**Relt (Tumor necrosis factor receptor superfamily member 19L) in Mus musculus**

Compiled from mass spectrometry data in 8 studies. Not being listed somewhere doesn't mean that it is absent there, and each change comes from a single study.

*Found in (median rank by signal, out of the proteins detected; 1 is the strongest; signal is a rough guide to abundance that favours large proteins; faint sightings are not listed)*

- cerebrospinal fluid: no. 510 of 1900 (4 studies, 180 to 1300)
- Hepa 1-6 cells: no. 5400 of 7800 (1 study)

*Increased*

- primary CD4+ T cells from mice transduced with an empty vector; CD3/CD28 activation for 48 h vs non-stimulated, empty vector: 2.3x (n=4)
- cultured primary mouse mast cells; IL-4 vs untreated: 3.5x (n=4)
- cultured primary mouse mast cells; IgE and IL-4 vs untreated: 3.9x (n=4)
- cultured primary mouse mast cells; IL-4 and IL-33 vs untreated: 4.3x (n=4)
- cultured primary mouse mast cells; IgE, IL-4 and IL-33 vs untreated: 3.3x (n=4)

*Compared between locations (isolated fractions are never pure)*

- Mus musculus T-cell blasts; TIS vs parental cell lysate: quantified only in CD4 TIS (n=3)
- Mus musculus T-cell blasts; TIS vs parental cell lysate: quantified only in CD8 TIS (n=3)
- Mus musculus T-cell blasts; exosomes vs parental cell lysate: quantified only in CD8 exosomes (n=3)